Title: Bacillus subtilis bfmBAA – 2-oxoisovalerate dehydrogenase subunit alpha

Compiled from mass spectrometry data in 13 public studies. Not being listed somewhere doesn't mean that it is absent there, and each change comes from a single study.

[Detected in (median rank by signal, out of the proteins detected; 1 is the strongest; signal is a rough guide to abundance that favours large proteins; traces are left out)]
cultured cells	rank 400 of 1700 (8 studies, middle half 350 to 460)
spores	rank 590 of 1500 (2 studies, 460 to 730)
spores and germinating cells	rank 580 of 1500 (1 study)
pellicle biofilm	rank 800 of 2500 (1 study)

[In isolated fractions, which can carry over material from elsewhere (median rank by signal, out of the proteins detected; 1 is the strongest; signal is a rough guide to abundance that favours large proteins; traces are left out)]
cultured cells, cytosol	rank 220 of 800 (1 study)
cultured cells, soluble fraction	rank 370 of 1700 (1 study)

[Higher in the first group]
Bacillus subtilis PY79 wild-type cells | 3% ethanol (60 min) vs untreated | 2.5-fold (n=3)
Bacillus subtilis PY79 cells with clean deletion of rsbRA-rsbS and all other stressosome components | 3% ethanol (60 min) vs untreated, in stressosome deletion strain | 1.9-fold (n=3)
Bacillus subtilis PY79 cells with stop codons in rsbRA and rsbS and deletion of other stressosome components | 3% ethanol (60 min) vs untreated, in rsbRA/rsbS stop-codon strain | 1.6-fold (n=3)
Bacillus subtilis 168 cells grown in LB | transition phase vs late exponential phase, wild type | 4.5-fold (n=4)
Bacillus subtilis 168 cells grown in LB | transition phase vs late exponential phase, ymcA deletion | 3.5-fold (n=4)
Bacillus subtilis 168 cells grown in LB | transition phase vs late exponential phase, (p)ppGpp0 mutant | 3.4-fold (n=4)
Bacillus subtilis 168 cells grown in LB | transition phase vs late exponential phase, (p)ppGpp0 ymcA double mutant | 3.7-fold (n=4)
pellicle biofilm of Bacillus subtilis NCIB 3610 | 32 h vs 8 h of biofilm growth | 1.9-fold (n=3)